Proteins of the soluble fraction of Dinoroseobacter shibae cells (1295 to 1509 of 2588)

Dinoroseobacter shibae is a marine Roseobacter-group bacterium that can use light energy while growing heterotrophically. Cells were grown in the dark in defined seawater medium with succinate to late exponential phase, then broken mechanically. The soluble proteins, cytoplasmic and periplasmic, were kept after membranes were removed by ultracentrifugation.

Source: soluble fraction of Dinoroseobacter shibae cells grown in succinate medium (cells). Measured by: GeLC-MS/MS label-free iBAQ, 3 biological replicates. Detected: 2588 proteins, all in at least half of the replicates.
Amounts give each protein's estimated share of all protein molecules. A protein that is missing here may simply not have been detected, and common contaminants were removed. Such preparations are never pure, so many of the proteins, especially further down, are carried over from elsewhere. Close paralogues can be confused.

rank	gene or accession	description	abundance (ppm)
1295	Dshi_3966	Secreted protein	85
1296	Dshi_2777	putative transcriptional regulator[Dinoroseobacter shibae DFL-12 DSM 16493]	85
1297	Dshi_0524	aldo/keto reductase[Dinoroseobacter shibae DFL-12 DSM 16493]	85
1298	Dshi_0180	peptide deformylase[Dinoroseobacter shibae DFL-12 DSM 16493]	84
1299	Dshi_2684	putative transthyretin-like protein[Dinoroseobacter shibae DFL-12 DSM 16493]	84
1300	rpmD	Large ribosomal subunit protein uL30	84
1301	Dshi_3978	lytic transglycosylase catalytic[Dinoroseobacter shibae DFL-12 DSM 16493]	84
1302	Dshi_2612	NAD-dependent deacetylase[Dinoroseobacter shibae DFL-12 DSM 16493]	84
1303	Dshi_1648	maltose/maltodextrin import ATP-binding protein[Dinoroseobacter shibae DFL-12 DSM 16493]	84
1304	nuoI	NADH-quinone oxidoreductase subunit I	84
1305	Dshi_1882	putative acetyltransferase[Dinoroseobacter shibae DFL-12 DSM 16493]	84
1306	Dshi_0629	periplasmic substrate-binding protein[Dinoroseobacter shibae DFL-12 DSM 16493]	83
1307	Dshi_2048	Mce/MlaD domain-containing protein	83
1308	Dshi_0382	phenylacetate-CoA ligase[Dinoroseobacter shibae DFL-12 DSM 16493]	83
1309	Dshi_2812	transcriptional regulator[Dinoroseobacter shibae DFL-12 DSM 16493]	83
1310	Dshi_2837	aminotransferase[Dinoroseobacter shibae DFL-12 DSM 16493]	83
1311	Dshi_0536	dihydrolipoamide acetyltransferase[Dinoroseobacter shibae DFL-12 DSM 16493]	83
1312	Dshi_2756	aldo/keto reductase[Dinoroseobacter shibae DFL-12 DSM 16493]	83
1313	Dshi_0836	acetyl-CoA acetyltransferase[Dinoroseobacter shibae DFL-12 DSM 16493]	82
1314	Dshi_3210	putative phospholipase D protein[Dinoroseobacter shibae DFL-12 DSM 16493]	82
1315	Dshi_1594	putative alpha/beta hydrolase[Dinoroseobacter shibae DFL-12 DSM 16493]	82
1316	Dshi_4189	ABC-type nitrate/sulfonate/bicarbonate transport[Dinoroseobacter shibae DFL-12 DSM 16493]	82
1317	Dshi_0167	protein of unknown function DUF1636[Dinoroseobacter shibae DFL-12 DSM 16493]	82
1318	Dshi_1717	DUF177 domain-containing protein	82
1319	Dshi_3112	nonspecific acid phosphatase[Dinoroseobacter shibae DFL-12 DSM 16493]	81
1320	Dshi_1538	phosphate regulon transcriptional regulatory[Dinoroseobacter shibae DFL-12 DSM 16493]	81
1321	Dshi_0916	efflux transporter[Dinoroseobacter shibae DFL-12 DSM 16493]	81
1322	rsmH	Ribosomal RNA small subunit methyltransferase H	81
1323	Dshi_1361	D-lactate dehydrogenase[Dinoroseobacter shibae DFL-12 DSM 16493]	81
1324	Dshi_2006	putative blue-light photoreceptor[Dinoroseobacter shibae DFL-12 DSM 16493]	81
1325	Dshi_2466	Tail sheath protein C-terminal domain-containing protein	81
1326	Dshi_3345	nicotinate phosphoribosyltransferase[Dinoroseobacter shibae DFL-12 DSM 16493]	81
1327	Dshi_1621	putative 6-phosphofructokinase isozyme 2[Dinoroseobacter shibae DFL-12 DSM 16493]	80
1328	Dshi_1891	putative flavohemoglobin / bacterial hemoglobin[Dinoroseobacter shibae DFL-12 DSM 16493]	80
1329	Dshi_1323	carboxymuconolactone decarboxylase[Dinoroseobacter shibae DFL-12 DSM 16493]	80
1330	Dshi_3376	flagellar P-ring protein FlgI[Dinoroseobacter shibae DFL-12 DSM 16493]	80
1331	Dshi_1409	Flagellar motor switch protein FliN-like C-terminal domain-containing protein	80
1332	Dshi_3189	transcriptional regulator[Dinoroseobacter shibae DFL-12 DSM 16493]	80
1333	Dshi_2650	Methyltransferase	80
1334	Dshi_1879	VWA containing CoxE family protein	80
1335	Dshi_3812	homogentisate 1,2-dioxygenase[Dinoroseobacter shibae DFL-12 DSM 16493]	79
1336	Dshi_3866	glycosyl transferase group 1 domain protein[Dinoroseobacter shibae DFL-12 DSM 16493]	79
1337	tmk	Thymidylate kinase	79
1338	Dshi_0058	outer membrane lipoprotein carrier protein[Dinoroseobacter shibae DFL-12 DSM 16493]	79
1339	Dshi_1228	protein of unknown function DUF336[Dinoroseobacter shibae DFL-12 DSM 16493]	79
1340	Dshi_0352	acetyltransferase[Dinoroseobacter shibae DFL-12 DSM 16493]	79
1341	rsmG	Ribosomal RNA small subunit methyltransferase G	79
1342	Dshi_1628	UPF0145 protein[Dinoroseobacter shibae DFL-12 DSM 16493]	79
1343	Dshi_0812	transcriptional regulator[Dinoroseobacter shibae DFL-12 DSM 16493]	78
1344	Dshi_2258	Secondary thiamine-phosphate synthase enzyme	78
1345	Dshi_1243	short-chain dehydrogenase/reductase SDR[Dinoroseobacter shibae DFL-12 DSM 16493]	78
1346	Dshi_1767	putative lysine carboxylase[Dinoroseobacter shibae DFL-12 DSM 16493]	77
1347	Dshi_2220	Co-chaperone DjlA N-terminal domain-containing protein	77
1348	Dshi_0183	methyltransferase type 11[Dinoroseobacter shibae DFL-12 DSM 16493]	77
1349	Dshi_1154	Sulfite reductase	77
1350	Dshi_0895	peptidase S1 and S6 chymotrypsin/Hap[Dinoroseobacter shibae DFL-12 DSM 16493]	77
1351	Dshi_1706	peptide methionine sulfoxide reductase[Dinoroseobacter shibae DFL-12 DSM 16493]	77
1352	Dshi_1459	DUF2059 domain-containing protein	77
1353	Dshi_4141	methyltransferase[Dinoroseobacter shibae DFL-12 DSM 16493]	77
1354	Dshi_1722	HTH merR-type domain-containing protein	76
1355	Dshi_1725	putative Segregation and condensation protein A[Dinoroseobacter shibae DFL-12 DSM 16493]	76
1356	Dshi_2521	transcriptional regulator[Dinoroseobacter shibae DFL-12 DSM 16493]	76
1357	Dshi_1426	hydro-lyase[Dinoroseobacter shibae DFL-12 DSM 16493]	76
1358	Dshi_0885	oligopeptide/dipeptide ABC transporter[Dinoroseobacter shibae DFL-12 DSM 16493]	76
1359	Dshi_2740	Lipoprotein	75
1360	Dshi_3414	NAD(P)H-dependent glycerol-3-phosphate[Dinoroseobacter shibae DFL-12 DSM 16493]	75
1361	Dshi_3855	partitioning protein ParA[Dinoroseobacter shibae DFL-12 DSM 16493]	75
1362	Dshi_3995	protein of unknown function DUF159[Dinoroseobacter shibae DFL-12 DSM 16493]	75
1363	Dshi_2992	Haloacetate dehalogenase H-1[Dinoroseobacter shibae DFL-12 DSM 16493]	75
1364	Dshi_2641	thymidine kinase[Dinoroseobacter shibae DFL-12 DSM 16493]	75
1365	Dshi_1318	Lipoprotein	75
1366	Dshi_3784	cytochrome c[Dinoroseobacter shibae DFL-12 DSM 16493]	75
1367	Dshi_3930	transcriptional regulator[Dinoroseobacter shibae DFL-12 DSM 16493]	74
1368	Dshi_1940	ABC transporter ATP binding protein[Dinoroseobacter shibae DFL-12 DSM 16493]	74
1369	Dshi_0683	heat shock protein[Dinoroseobacter shibae DFL-12 DSM 16493]	74
1370	Dshi_1859	protein-export membrane protein SecD[Dinoroseobacter shibae DFL-12 DSM 16493]	74
1371	Dshi_3645	VirB8 family protein[Dinoroseobacter shibae DFL-12 DSM 16493]	74
1372	Dshi_2291	DUF306 domain-containing protein	74
1373	Dshi_2133	DUF1284 domain-containing protein	74
1374	Dshi_2571	RNA methyltransferase[Dinoroseobacter shibae DFL-12 DSM 16493]	73
1375	Dshi_1612	putative phosphatase[Dinoroseobacter shibae DFL-12 DSM 16493]	73
1376	Dshi_1356	Mannosylglycerate hydrolase MGH1-like glycoside hydrolase domain-containing protein	73
1377	Dshi_3033	ribosomal RNA small subunit methyltransferase B[Dinoroseobacter shibae DFL-12 DSM 16493]	73
1378	Dshi_0152	protein of unknown function DUF752[Dinoroseobacter shibae DFL-12 DSM 16493]	73
1379	Dshi_0697	TRAP dicarboxylate transporter- DctP subunit[Dinoroseobacter shibae DFL-12 DSM 16493]	73
1380	Dshi_2630	putative glyoxalase[Dinoroseobacter shibae DFL-12 DSM 16493]	72
1381	Dshi_1265	inositol 2-dehydrogenase[Dinoroseobacter shibae DFL-12 DSM 16493]	72
1382	Dshi_0748	ABC transporter related[Dinoroseobacter shibae DFL-12 DSM 16493]	72
1383	nuoB	NADH-quinone oxidoreductase subunit B	72
1384	Dshi_0903	Sulfatase-modifying factor enzyme-like domain-containing protein	72
1385	gatC	Aspartyl/glutamyl-tRNA(Asn/Gln) amidotransferase subunit C	72
1386	Dshi_3394	oxidoreductase domain protein[Dinoroseobacter shibae DFL-12 DSM 16493]	72
1387	Dshi_1070	DUF1638 domain-containing protein	72
1388	Dshi_0384	NUDIX hydrolase	72
1389	Dshi_2438	putative amidohydrolase 2[Dinoroseobacter shibae DFL-12 DSM 16493]	72
1390	Dshi_1085	YbaK/prolyl-tRNA synthetase associated region[Dinoroseobacter shibae DFL-12 DSM 16493]	72
1391	Dshi_2984	GST N-terminal domain-containing protein	72
1392	Dshi_3824	paaK phenylacetate-CoA ligase PaaK[Dinoroseobacter shibae DFL-12 DSM 16493]	71
1393	Dshi_3082	Thiol:disulfide interchange protein DsbD N-terminal domain-containing protein	71
1394	Dshi_1287	protein of unknown function DUF395 YeeE/YedE[Dinoroseobacter shibae DFL-12 DSM 16493]	71
1395	Dshi_1519	Uncharacterized protein	71
1396	Dshi_2231	Phasin domain-containing protein	71
1397	Dshi_2769	5-formyltetrahydrofolate cyclo-ligase	71
1398	Dshi_2047	ABC-type transport auxiliary lipoprotein component domain-containing protein	71
1399	Dshi_1092	carboxyvinyl-carboxyphosphonatephosphorylmutase[Dinoroseobacter shibae DFL-12 DSM 16493]	71
1400	Dshi_0126	Uncharacterized protein	71
1401	Dshi_3815	monooxygenase FAD-binding[Dinoroseobacter shibae DFL-12 DSM 16493]	70
1402	Dshi_2434	putative periplasmic binding abc transporter[Dinoroseobacter shibae DFL-12 DSM 16493]	69
1403	Dshi_2315	NUDIX hydrolase[Dinoroseobacter shibae DFL-12 DSM 16493]	69
1404	Dshi_2857	Uncharacterized protein	69
1405	Dshi_2153	putative peptidyl-prolyl cis-trans isomerase[Dinoroseobacter shibae DFL-12 DSM 16493]	69
1406	Dshi_3335	protein of unknown function YGGT[Dinoroseobacter shibae DFL-12 DSM 16493]	69
1407	Dshi_3865	Sulfotransferase domain-containing protein	69
1408	Dshi_2441	Uncharacterized protein	69
1409	Dshi_2407	putative glutathione S-transferase[Dinoroseobacter shibae DFL-12 DSM 16493]	69
1410	Dshi_0227	N-formylglutamate amidohydrolase[Dinoroseobacter shibae DFL-12 DSM 16493]	68
1411	Dshi_1603	putative thioesterase superfamily protein[Dinoroseobacter shibae DFL-12 DSM 16493]	68
1412	Dshi_1856	Mth938-like domain-containing protein	68
1413	Dshi_0679	histidine triad (HIT) protein[Dinoroseobacter shibae DFL-12 DSM 16493]	68
1414	Dshi_1633	HTH-type transcriptional regulator[Dinoroseobacter shibae DFL-12 DSM 16493]	68
1415	Dshi_1561	transcription repair coupling factor[Dinoroseobacter shibae DFL-12 DSM 16493]	68
1416	Dshi_0835	3-hydroxyacyl-CoA dehydrogenase NAD-binding[Dinoroseobacter shibae DFL-12 DSM 16493]	68
1417	Dshi_2815	Heme NO-binding domain-containing protein	67
1418	Dshi_3744	replication protein B[Dinoroseobacter shibae DFL-12 DSM 16493]	67
1419	Dshi_2127	Uncharacterized protein	67
1420	Dshi_3499	SAM-dependent methyltransferase[Dinoroseobacter shibae DFL-12 DSM 16493]	67
1421	Dshi_3496	ErfK/YbiS/YcfS/YnhG family protein[Dinoroseobacter shibae DFL-12 DSM 16493]	67
1422	Dshi_2805	putative sulphur oxidation protein[Dinoroseobacter shibae DFL-12 DSM 16493]	67
1423	hisI	Phosphoribosyl-AMP cyclohydrolase	66
1424	Dshi_3485	response regulator[Dinoroseobacter shibae DFL-12 DSM 16493]	66
1425	Dshi_3384	transmembrane exosortase[Dinoroseobacter shibae DFL-12 DSM 16493]	66
1426	Dshi_1173	NMT1/THI5 like domain protein[Dinoroseobacter shibae DFL-12 DSM 16493]	66
1427	Dshi_2350	putative molybdopterin biosynthesis protein[Dinoroseobacter shibae DFL-12 DSM 16493]	66
1428	Dshi_1376	creatininase[Dinoroseobacter shibae DFL-12 DSM 16493]	66
1429	Dshi_0632	acetate kinase[Dinoroseobacter shibae DFL-12 DSM 16493]	66
1430	Dshi_2211	DUF427 domain-containing protein	66
1431	Dshi_0907	ABC transporter related[Dinoroseobacter shibae DFL-12 DSM 16493]	66
1432	Dshi_0560	ABC-type cobalamin/Fe3+-siderophores transport[Dinoroseobacter shibae DFL-12 DSM 16493]	65
1433	Dshi_0865	aldehyde oxidase and xanthine dehydrogenase[Dinoroseobacter shibae DFL-12 DSM 16493]	65
1434	Dshi_0473	alcohol dehydrogenase class[Dinoroseobacter shibae DFL-12 DSM 16493]	65
1435	Dshi_0576	transcriptional regulator[Dinoroseobacter shibae DFL-12 DSM 16493]	65
1436	ureB	Urease subunit beta	65
1437	Dshi_1683	putative 6-phosphogluconolactonase[Dinoroseobacter shibae DFL-12 DSM 16493]	65
1438	Dshi_0745	redoxin domain protein[Dinoroseobacter shibae DFL-12 DSM 16493]	65
1439	Dshi_3715	transcriptional regulator[Dinoroseobacter shibae DFL-12 DSM 16493]	65
1440	Dshi_1772	PIN domain-containing protein	65
1441	Dshi_0172	precorrin-8X methylmutase[Dinoroseobacter shibae DFL-12 DSM 16493]	65
1442	Dshi_2953	putative ATP phosphoribosyltransferase[Dinoroseobacter shibae DFL-12 DSM 16493]	65
1443	Dshi_1302	glutathione S-transferase domain protein[Dinoroseobacter shibae DFL-12 DSM 16493]	65
1444	Dshi_3506	nitrilase/cyanide hydratase and apolipoprotein[Dinoroseobacter shibae DFL-12 DSM 16493]	65
1445	Dshi_4210	plasmid stabilization protein, PilT domain[Dinoroseobacter shibae DFL-12 DSM 16493]	65
1446	Dshi_1809	UvrABC system protein A[Dinoroseobacter shibae DFL-12 DSM 16493]	65
1447	Dshi_0984	ribonuclease[Dinoroseobacter shibae DFL-12 DSM 16493]	65
1448	Dshi_2324	regulatory protein[Dinoroseobacter shibae DFL-12 DSM 16493]	64
1449	Dshi_2517	Metallo-beta-lactamase domain-containing protein	64
1450	Dshi_1363	dihydroorotate dehydrogenase family protein[Dinoroseobacter shibae DFL-12 DSM 16493]	64
1451	Dshi_3555	Sodium symporter small subunit domain-containing protein	64
1452	Dshi_1987	3-dehydroquinate dehydratase	64
1453	Dshi_1645	rRNA (cytosine-C(5)-)-methyltransferase[Dinoroseobacter shibae DFL-12 DSM 16493]	64
1454	Dshi_1271	xylose isomerase domain protein TIM barrel[Dinoroseobacter shibae DFL-12 DSM 16493]	64
1455	Dshi_2275	single-stranded-DNA-specific exonuclease[Dinoroseobacter shibae DFL-12 DSM 16493]	64
1456	Dshi_3090	uracil-DNA glycosylase[Dinoroseobacter shibae DFL-12 DSM 16493]	64
1457	Dshi_1351	Lipoprotein	64
1458	Dshi_4088	Uncharacterized protein	64
1459	Dshi_2390	putative pyrimidine 5-nucleotidase[Dinoroseobacter shibae DFL-12 DSM 16493]	64
1460	Dshi_1052	spermidine/putrescine-binding periplasmic[Dinoroseobacter shibae DFL-12 DSM 16493]	64
1461	Dshi_1194	TRAP transporter[Dinoroseobacter shibae DFL-12 DSM 16493]	63
1462	Dshi_0474	S-formylglutathione hydrolase[Dinoroseobacter shibae DFL-12 DSM 16493]	63
1463	Dshi_1714	ABC-transporter ATP-binding protein[Dinoroseobacter shibae DFL-12 DSM 16493]	63
1464	Dshi_0526	PTS-dependent dihydroxyacetone kinase[Dinoroseobacter shibae DFL-12 DSM 16493]	63
1465	Dshi_3290	VOC domain-containing protein	63
1466	Dshi_0125	NADPH:2,4-dienoyl-CoA reductase[Dinoroseobacter shibae DFL-12 DSM 16493]	63
1467	Dshi_2537	putative 4,5-dihydroxyphthalate decarboxylase[Dinoroseobacter shibae DFL-12 DSM 16493]	63
1468	Dshi_1003	aminoglycoside phosphotransferase[Dinoroseobacter shibae DFL-12 DSM 16493]	63
1469	Dshi_3528	geranylgeranyl reductase[Dinoroseobacter shibae DFL-12 DSM 16493]	63
1470	Dshi_2694	putative cytochrome c family protein[Dinoroseobacter shibae DFL-12 DSM 16493]	63
1471	Dshi_1100	ribosomal L11 methyltransferase[Dinoroseobacter shibae DFL-12 DSM 16493]	62
1472	Dshi_1064	holliday junction resolvase YqgF[Dinoroseobacter shibae DFL-12 DSM 16493]	62
1473	Dshi_3359	flagellum biosynthesis repressor protein FlbT[Dinoroseobacter shibae DFL-12 DSM 16493]	62
1474	Dshi_3488	NUDIX hydrolase[Dinoroseobacter shibae DFL-12 DSM 16493]	62
1475	Dshi_0838	acyl-CoA dehydrogenase domain protein[Dinoroseobacter shibae DFL-12 DSM 16493]	62
1476	Dshi_0210	HPr kinase/phosphorylase[Dinoroseobacter shibae DFL-12 DSM 16493]	62
1477	Dshi_2941	Biopolymer transporter ExbB	62
1478	Dshi_0063	inositol-phosphate phosphatase[Dinoroseobacter shibae DFL-12 DSM 16493]	62
1479	Dshi_0604	amidohydrolase family protein[Dinoroseobacter shibae DFL-12 DSM 16493]	62
1480	Dshi_3644	type IV secretion system protein VirB5[Dinoroseobacter shibae DFL-12 DSM 16493]	62
1481	Dshi_2017	sn-glycerol-3-phosphate import ATP-binding[Dinoroseobacter shibae DFL-12 DSM 16493]	62
1482	Dshi_3048	GntR-family transcriptional regulator[Dinoroseobacter shibae DFL-12 DSM 16493]	62
1483	Dshi_0208	PTS system IIA component[Dinoroseobacter shibae DFL-12 DSM 16493]	62
1484	Dshi_0466	domain of unknown function DUF1745[Dinoroseobacter shibae DFL-12 DSM 16493]	61
1485	Dshi_0532	transcriptional regulator[Dinoroseobacter shibae DFL-12 DSM 16493]	61
1486	Dshi_3820	phenylacetate-CoA oxygenase[Dinoroseobacter shibae DFL-12 DSM 16493]	61
1487	Dshi_0507	MRP-like protein[Dinoroseobacter shibae DFL-12 DSM 16493]	61
1488	Dshi_2212	CREG-like beta-barrel domain-containing protein	61
1489	Dshi_3546	5-aminolevulinate synthase[Dinoroseobacter shibae DFL-12 DSM 16493]	61
1490	Dshi_2179	hypothetical protein[Dinoroseobacter shibae DFL-12 DSM 16493]	61
1491	Dshi_0154	NADPH-dependent FMN reductase[Dinoroseobacter shibae DFL-12 DSM 16493]	61
1492	Dshi_1700	short-chain dehydrogenase/reductase family[Dinoroseobacter shibae DFL-12 DSM 16493]	61
1493	Dshi_0553	short-chain dehydrogenase/reductase SDR[Dinoroseobacter shibae DFL-12 DSM 16493]	60
1494	Dshi_2838	UspA domain-containing protein	60
1495	Dshi_1160	MazG family protein[Dinoroseobacter shibae DFL-12 DSM 16493]	60
1496	Dshi_1123	tetratricopeptide TPR_2 repeat protein[Dinoroseobacter shibae DFL-12 DSM 16493]	60
1497	Dshi_3201	putative endoribonuclease L-PSP family protein[Dinoroseobacter shibae DFL-12 DSM 16493]	60
1498	Dshi_0584	capsule polysaccharide export[Dinoroseobacter shibae DFL-12 DSM 16493]	60
1499	Dshi_0534	pyruvate dehydrogenase E1 component subunit[Dinoroseobacter shibae DFL-12 DSM 16493]	59
1500	Dshi_1230	kynureninase[Dinoroseobacter shibae DFL-12 DSM 16493]	59
1501	Dshi_2672	Cytochrome c domain-containing protein	59
1502	Dshi_0315	ribosomal large subunit pseudouridine synthase[Dinoroseobacter shibae DFL-12 DSM 16493]	59
1503	Dshi_3448	DNA polymerase III subunit epsilon[Dinoroseobacter shibae DFL-12 DSM 16493]	59
1504	Dshi_2497	two component transcriptional regulator[Dinoroseobacter shibae DFL-12 DSM 16493]	59
1505	Dshi_1365	transcriptional regulator[Dinoroseobacter shibae DFL-12 DSM 16493]	58
1506	Dshi_3293	FkbM family methyltransferase	58
1507	Dshi_3653	DNA-directed DNA polymerase[Dinoroseobacter shibae DFL-12 DSM 16493]	58
1508	Dshi_1712	BolA family protein	58
1509	Dshi_4158	acetoin reductase[Dinoroseobacter shibae DFL-12 DSM 16493]	58